# BTF3L4, Transcription factor BTF3 homolog 4 in Bos taurus [Q2KIY7]

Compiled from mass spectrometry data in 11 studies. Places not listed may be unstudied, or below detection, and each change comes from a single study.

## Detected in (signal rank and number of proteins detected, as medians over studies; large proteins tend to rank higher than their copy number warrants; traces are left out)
  testis: #350 of 4400 (1 study)
  anterior pituitary: #1200 of 3800 (1 study)
  endometrial epithelial cells: #890 of 1700 (1 study)
  blastocyst: #1200 of 2300 (1 study)
  MDBK cells (Bos taurus with Caprine alphaherpesvirus 1): #1400 of 3100 (1 study)
  cumulus cells: #1200 of 2100 (1 study)
  MDBK cells: #1500 of 3100 (1 study)
  granulosa cells: #1800 of 4100 (1 study)
  rumen epithelium: #1700 of 3000 (1 study)
  myoblasts: #2400 of 4800 (1 study)
  arcuate nucleus: #2500 of 4300 (1 study)

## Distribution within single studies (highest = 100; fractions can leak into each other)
  endometrium decellularized extracellular matrix 100, oviduct decellularized extracellular matrix 85, ovarian cortex decellularized extracellular matrix 57, ovarian medulla decellularized extracellular matrix 45